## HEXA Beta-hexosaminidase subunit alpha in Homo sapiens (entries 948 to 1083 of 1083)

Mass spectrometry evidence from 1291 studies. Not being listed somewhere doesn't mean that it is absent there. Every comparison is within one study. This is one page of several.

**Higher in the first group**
STARD7 shRNA knockdown vs control shRNA — human MCF7 breast cancer cells — 1.6× (n=3)
palbociclib (7 days) vs DMSO, serum-free medium for the last 24 h — human MDA-MB-231 breast cancer cells — 1.5× (n=3)
day 2 vs day 0 of adipogenic induction, no inhibitor — human mesenchymal stem cells during induced adipogenic differentiation — 2.2× (n=3)
doxycycline-induced EWSR1-FLI1 knockdown vs untreated — human MHH-ES-1 Ewing sarcoma cells with doxycycline-inducible EWSR1-FLI1 shRNA — 2.2× (n=3)
100 nM crenolanib vs DMSO control — human MOLM-14 acute myeloid leukemia cells — 1.3× (n=3)
M2a (M-CSF, then IL-4 and IL-13) vs M1 (GM-CSF, then LPS and IFN-γ) — primary human monocyte-derived macrophages differentiated in vitro from blood CD14+ monocytes — 6.4× (n=4)
M2c (M-CSF, then IL-10) vs M1 (GM-CSF, then LPS and IFN-γ) — primary human monocyte-derived macrophages differentiated in vitro from blood CD14+ monocytes — 6.1× (n=4)
ALKAL2 with lorlatinib vs ALKAL2 alone, 24 h — human NB1 neuroblastoma cells — 1.3× (n=2)
day 21 neural stem cells vs day 0 iPSCs — 3D neural stem cell spheroids derived from human SBAD2 iPSCs by neural induction vs human SBAD2 induced pluripotent stem cells — 2.4× (n=5)
doxycycline-induced CDS2 knockout vs DMSO vehicle — human OMM2.5 uveal melanoma cells expressing Cas9 with a doxycycline-inducible CDS2 sgRNA — 1.5× (n=3)
MEK inhibitor (72 h) vs DMSO — human high-grade serous ovarian cancer cells — 1.8× (n=3)
acinar cell carcinoma vs normal — formalin-fixed paraffin-embedded pancreas tissue from people — 2.9× (n=9)
pancreatoblastoma vs normal — formalin-fixed paraffin-embedded pancreas tissue from people — 5× (n=9)
pancreatic ductal adenocarcinoma vs normal — formalin-fixed paraffin-embedded pancreas tissue from people — 3.7× (n=9)
500 nM brequinar (7 days) vs DMSO — human PaTu-8902 pancreatic cancer cells — 1.6× (n=3)
5 uM brequinar (7 days) vs DMSO — human PaTu-8902 pancreatic cancer cells — 1.7× (n=3)
5 uM brequinar (24 h) vs DMSO — human PaTu-8988T pancreatic cancer cells — 1.5× (n=3)
day 3 vs day 0 of neuronal induction, 2D culture — human ReNcell neural stem cells differentiated into neurons — 1.8× (n=2)
day 8 vs day 0 of neuronal induction, 2D culture — human ReNcell neural stem cells differentiated into neurons — 1.8× (n=2)
day 18 vs day 0 of neuronal induction, 2D culture — human ReNcell neural stem cells differentiated into neurons — 2.2× (n=2)
day 3 vs day 0 of neuronal induction, 3D culture — human ReNcell neural stem cells differentiated into neurons — 1.8× (n=2)
day 8 vs day 0 of neuronal induction, 3D culture — human ReNcell neural stem cells differentiated into neurons — 1.5× (n=2)
differentiated vs undifferentiated, wild type — human SH-SY5Y neuroblastoma cells — 1.6× (n=3)
FT671 vs DMSO, undifferentiated — human SH-SY5Y neuroblastoma cells — 2.4× (n=3)
retinoic acid in 10% FBS for 6 days vs undifferentiated — human SH-SY5Y neuroblastoma cells — 2.4× (n=3)
retinoic acid then retinoic acid plus TPA in 10% FBS for 6 days vs undifferentiated — human SH-SY5Y neuroblastoma cells — 2.7× (n=3)
retinoic acid in 3% FBS for 6 days vs undifferentiated — human SH-SY5Y neuroblastoma cells — 1.9× (n=3)
retinoic acid then retinoic acid plus TPA in 3% FBS for 6 days vs undifferentiated — human SH-SY5Y neuroblastoma cells — 2.5× (n=3)
differentiation for 10 days vs undifferentiated, wild type — human SH-SY5Y neuroblastoma cells — 2.8× (n=3)
doxycycline-induced EWSR1-FLI1 knockdown vs untreated — human SK-ES-1 Ewing sarcoma cells with doxycycline-inducible EWSR1-FLI1 shRNA — 1.8× (n=3)
abrocitinib 4 weeks vs before treatment, lesional skin — skin tape strips from adults with moderate-to-severe atopic dermatitis, abrocitinib arm — 2.8× (n=11)
PMA-differentiated M0 macrophages vs undifferentiated THP-1 monocytes — PMA-differentiated human THP-1 macrophages vs human THP-1 cells — 3.2× (n=3)
2% DMSO vs N2B27 medium without DMSO — human naive pluripotent stem cells differentiated in 2D culture toward trophectoderm — 1.7×
temozolomide for 6 days vs untreated — human U251 glioblastoma cells under continuous temozolomide treatment — 1.6× (n=5)
temozolomide for 10 days vs untreated — human U251 glioblastoma cells under continuous temozolomide treatment — 1.7× (n=5)
temozolomide for 13 days vs untreated — human U251 glioblastoma cells under continuous temozolomide treatment — 1.8× (n=5)
TNF plus Smac mimetic plus IDN-6556 (3 h) vs untreated — culture supernatant of human U937 cells — 6.4× (n=4)
IDN-6556 added to TNF plus Smac mimetic (3 h) — culture supernatant of human U937 cells — 5× (n=4)
TA shRNA knockdown vs no knockdown, both with doxycycline for 9 days — human WaGa Merkel cell carcinoma cells — 1.6× (n=3)
etoposide-resistant WERI-ETOR vs parental WERI-RB1 — human WERI-RB1 retinoblastoma cells — 2.3× (n=5)
GRASP55 knockout vs wild type — secreted proteins in culture medium of human WI-26 fibroblasts — 3.2× (n=4)
aging vs control — human WI-38 fibroblast cells — 2.6×

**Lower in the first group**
NS1 G184R vs NS1 G184 virus (dsRNA-binding mutant, F103/M106 background) — human A549 cells — 1.6× (n=6)
adipogenic differentiation (14 days) vs undifferentiated — human bone marrow-derived mesenchymal stromal cells expanded in culture — 1.9× (n=5)
50 µM morphine (24 h) vs untreated — primary human brain microvascular endothelial cells grown in culture — 1.6× (n=3)
BT-549 triple-negative breast cancer cells vs non-tumorigenic MCF-10A cells — human BT-549 breast cancer cells vs human MCF-10A breast epithelial cells — 11× (n=9)
3D culture vs 2D culture — human C3A hepatocellular carcinoma cells — 2× (n=3)
alpha variant SARS-CoV-2 (7 days) vs not infected — human Calu-3 lung adenocarcinoma cells — 1.3× (n=3)
high-grade (degraded) vs low-grade (intact) cartilage from the same patients — chondrocytes freshly isolated from knee cartilage of people with osteoarthritis — 1.3× (n=68)
colorectal cancer tumor vs adjacent normal tissue — colon tissue from colorectal cancer patients — 1.6× (n=45)
Plasmax vs DMEM culture medium — human CRL-1620 brain cancer cells — 4.5× (n=3)
Plasmax vs EMEM culture medium — human CRL-1620 brain cancer cells — 2.6× (n=3)
rosiglitazone vs solvent control — adipocytes differentiated in culture from stromal vascular fraction cells of human subcutaneous adipose tissue — 1.6× (n=7)
chloroquine vs untreated — human Hap1 cells — 1.9× (n=2)
chloroquine vs untreated, both DDI2 knockout — human Hap1 cells — 1.8× (n=2)
LYSET knockout vs wild type — lysosomes purified from human HEK293T cells — 20× (n=3)
HNF4A DNA-binding domain deletion vs wild type, at day 16 — immature hepatocytes (day 16 of differentiation) derived from human embryonic stem cells — 1.7× (n=4)
5 uM alpha-amanitin (24 h) vs DMSO control — secretome (conditioned medium) of human Huh-7 cells — 1.8× (n=2)
dengue virus 2 infection vs mock, in empty-vector control cells — human Huh7.5 hepatoma cells transduced with lentivirus — 1.9× (n=5)
iPSC 201B7 vs parental dermal fibroblasts — human induced pluripotent stem cells 201B7 vs human dermal fibroblasts HDF1388 in culture — 4.1× (n=3)
passage 0 vs day 17 of differentiation — human induced pluripotent stem cells differentiated into keratinocytes in culture — 1.8× (n=5)
chronic BRAF-inhibitor resistant vs parental, both DMSO-treated — human K029A melanoma cells — 4.3× (n=3)
ATP6V1E1 knockdown vs non-targeting control — lysosomes isolated by Lyso-IP from human K562 CRISPRi cells (total lysosomal extract) — 3.8× (n=3)
imatinib-resistant ImR vs parental K562, both drug-free — human K562 chronic myeloid leukemia cells and their imatinib-resistant derivative ImR — 1.8× (n=4)
large cell neuroendocrine carcinoma vs adenocarcinoma — early-stage non-small cell lung cancer tumours — 1.5× (n=10)
stimulation (anti-CD3/CD28, IL-12, IL-18, 18 h) vs IL-2 only — IL-2 expanded human MAIT cells isolated from blood and cultured — 1.6× (n=4)
ruxolitinib vs untreated, both in hypoxia (1% O2) — mitochondria isolated from human MCF-7 cells — 2×
long-term estrogen-deprived (LTED) vs parental, both serum-starved and unstimulated — human MCF7 breast cancer cells — 1.7× (n=3)
long-term estrogen deprivation vs parental regular medium — human MCF7 breast cancer cells — 1.6× (n=3)
cisplatin-resistant vs cisplatin-sensitive — human MDA-MB-231 triple-negative breast cancer cells — 1.8× (n=3)
MDA-MB-231 triple-negative breast cancer cells vs non-tumorigenic MCF-10A cells — human MDA-MB-231 breast cancer cells vs human MCF-10A breast epithelial cells — 3.5× (n=9)
radioresistant vs parental (radiosensitive) — human MDA-MB-231 triple-negative breast cancer cells — 1.9× (n=3)
M1 polarization (LPS + IFN-gamma) vs M2 polarization (IL-4 + IL-13) — in vitro polarized macrophages derived from blood monocytes of healthy donors — 3.3× (n=3)
IGF1 supplementation vs none, day 3 of differentiation — primary human myotubes differentiated in culture from skeletal muscle myoblasts in serum-free medium — 1.5× (n=4)
IGF1 supplementation vs none, day 5 of differentiation — primary human myotubes differentiated in culture from skeletal muscle myoblasts in serum-free medium — 1.7× (n=4)
IGF1 supplementation vs none, day 7 of differentiation — primary human myotubes differentiated in culture from skeletal muscle myoblasts in serum-free medium — 1.6× (n=4)
JNJ-64619178 plus indisulam (96 h) vs DMSO — human PSN1 pancreatic cancer cells — 1.6× (n=8)
48 h after enzymatic dissociation vs undissociated monolayer — human induced pluripotent stem cell-derived retinal pigment epithelium monolayers — 1.8× (n=3)
palbociclib alone (enlarged) vs palbociclib plus Torin1 for 6 days — human RPE1 cells arrested in G1 with palbociclib — 1.3× (n=3)
enlarged cells vs contact-inhibited cells, both in palbociclib for 6 days — human RPE1 cells arrested in G1 with palbociclib — 1.9× (n=3)
lapatinib plus human serum vs lapatinib alone — human SK-BR-3 breast cancer cells — 1.6× (n=2)
West Nile virus infection vs mock — human SK-N-SH neuroblastoma cells — 1.6× (n=3)
periprosthetic joint infection vs non-infectious arthroplasty failure — sonicate fluid from arthroplasty components removed at revision surgery from people — 3× (n=24)
CPSF6 knockdown vs non-silencing control, both at 37 °C — human U-2 OS osteosarcoma cells — 1.8× (n=4)
CPSF6 knockdown vs non-silencing control, both at 32 °C — human U-2 OS osteosarcoma cells — 1.6× (n=4)
CPSF6 knockdown vs non-silencing control, both at 39 °C — human U-2 OS osteosarcoma cells — 1.8× (n=4)
H2O2 (60 min) vs untreated — chromatin fraction of human U2OS cells — 1.6× (n=4)
CKD stage 5 vs CKD stage 1 — urine of adult people — 2.5× (n=9)

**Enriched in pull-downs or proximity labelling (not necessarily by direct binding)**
HA-SARS-CoV ORF8 pull-down vs control pull-down — anti-HA pull-downs from human A549 cells expressing HA-tagged viral proteins — quantified only in SARS ORF8 (n=4)
x-alk-TA probe with UV vs without UV — neutravidin pull-downs of clicked probe-labeled proteins from human epithelial cancer cells — 3.4× (n=4)
HA lysosome IP vs FLAG control IP, both mepazine-treated — lysosome immunoprecipitates (LysoIP, HA-tagged) from patient-derived glioblastoma stem-like cells vs FLAG-tag control immunoprecipitates from patient-derived glioblastoma stem-like cells — quantified only in HA mepazine (n=4)
RPN11-biotin pull-down vs untagged wild-type control, not crosslinked — streptavidin pull-downs from human HCT116 cells — quantified only in RPN11 bait (n=2)
TMEM192-3xHA vs TMEM192-2xFLAG IP, in parental cells — lysosome immunoprecipitations from human 293T cells expressing tagged TMEM192 — 6900× (n=4)
TMEM192-3xHA vs TMEM192-2xFLAG IP, in TECPR2 mutant cells — lysosome immunoprecipitations from human 293T cells expressing tagged TMEM192 — 5900× (n=4)
EMC1-myc (Bpa variants) pull-down vs empty vector control — anti-myc pull-downs from human HEK293T cells — 5.3× (n=4)
proN6pA probe (100 µM) vs DMSO — probe-labelled protein enrichments from human HEK293T cells — 3.3× (n=4)
3D spheres enriched for cancer stem cells vs adherent 2D culture — primary high-grade serous ovarian cancer cells derived from patient ascites and cultured ex vivo — 5× (n=10)

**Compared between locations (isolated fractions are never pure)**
late vs early endosomes, infected without amphotericin B — Homo sapiens A549 cells — 5.5× higher (n=3)
primary adipocytes vs stromal vascular fraction — Homo sapiens — 7.2× lower (n=7)
blood outgrowth endothelial cells vs umbilical vein endothelial cells, both untreated — Homo sapiens — 1.5× higher (n=3)
density fraction 7 (mitochondria-enriched EVs) vs fraction 4 (endo-lysosomal-enriched EVs) — extracellular vesicles isolated by density gradient from postmortem brain tissue of individuals with Alzheimer's disease — 1.9× lower (n=8)
immune-enriched vs tumor-enriched cellular neighborhood — archival FFPE triple-negative breast cancer tissue, laser-microdissected cellular neighborhoods — 4× higher (n=4)
nucleus vs cytosol, resting cells — Homo sapiens CD4+ T cells — 4.3× lower (n=3)
membrane/organelle fraction vs cytosol, resting cells — Homo sapiens CD4+ T cells — 1.6× lower (n=3)
nucleus vs cytoplasm in mock-infected cells — Homo sapiens cultured cells — 21× lower (n=4)
exomeres vs extracellular vesicle pellet, 2D culture — conditioned medium of human DiFi colorectal cancer cells — 12× higher (n=3)
supermeres vs extracellular vesicle pellet, 2D culture — conditioned medium of human DiFi colorectal cancer cells — 14× higher (n=3)
exomeres vs extracellular vesicle pellet, 3D culture — conditioned medium of human DiFi colorectal cancer cells — 4.1× higher (n=3)
supermeres vs extracellular vesicle pellet, 3D culture — conditioned medium of human DiFi colorectal cancer cells — 4× higher (n=3); this study has 2 more such comparisons
embryonic stem cells vs foreskin fibroblasts — Homo sapiens — 4.4× lower (n=3)
fibroblasts vs embryonic stem cells — Homo sapiens — 2.5× higher (n=3)
fibroblastic foci vs IPF alveoli — laser-capture microdissected formalin-fixed lung tissue from humans — 2.3× lower (n=12)
fibroblasts vs iPSCs — Homo sapiens — 4× higher (n=3)
foreskin fibroblasts vs H9 embryonic stem cells — Homo sapiens — 2.4× higher (n=3)
foreskin fibroblasts vs HS980 embryonic stem cells — Homo sapiens — 2× higher (n=3)
nuclear vs cytoplasmic fraction, mock-infected — Homo sapiens foreskin fibroblasts — 14× lower (n=3)
plasma membrane vs crude membrane in hCMEC/D3 cells — Homo sapiens hCMEC/D3 cells — 1.7× lower (n=3)
HCT116 vs HCT15 cells, both with BSA vehicle — Homo sapiens — 1.9× lower (n=6)
nuclear fraction vs cytoplasmic fraction — Homo sapiens HEK293F cells — quantified only in cytoplasm input (n=4)
microsomes vs cell lysate — human HEK293T cells expressing cleavable epitope-tagged REEP5 — 1.5× higher (n=3)
microsomes vs cell lysate — human HEK293T cells expressing cleavable epitope-tagged SEC61b — 1.4× higher (n=3)
hepatic stellate cells vs hepatocytes — Homo sapiens — 2.4× higher (n=3)
HepG2 cells vs PH5CH hepatocytes — Homo sapiens — 2.7× higher (n=3)
HT-29 cells vs iPSCs — Homo sapiens — 1.9× higher (n=3)
neurites vs somata, wild-type ZNF804A — Homo sapiens iPSC-derived cortical neurons — 2.1× lower (n=5)
100,000 g pellet vs 10,000 g pellet — extracellular vesicles from conditioned medium of human Jurkat cells — 1.9× higher (n=3)
KURAMOCHI vs NIHOVCAR3 cells — Homo sapiens — 1.9× lower (n=6)
MoVes vs small EVs — extracellular vesicles from human MDA-MB-231 breast cancer cells — 3× higher (n=3)
monocytes vs CD8+ T cells — Homo sapiens — 1.6× higher (n=4)
extracellular vesicle fraction vs soluble factor fraction — serum-free conditioned medium of human MRC5 lung fibroblasts — 9.2× lower (n=5)
nucleus vs cytosol — human neural stem cells — 2.7× lower (n=4)
islets vs exocrine tissue, non-pregnant — Homo sapiens — 1.9× higher (n=6)
PC3 vs 22RV1 cells, both vehicle controls in full medium — Homo sapiens — quantified only in 22RV1 control (n=2)
RKO cells vs iPSCs — Homo sapiens — 1.5× higher (n=3)
SCC-25 cells vs HSC-6 cells — Homo sapiens — 2.3× lower (n=3)
whole adipose tissue vs stromal vascular fraction — Homo sapiens — 2.3× lower (n=7)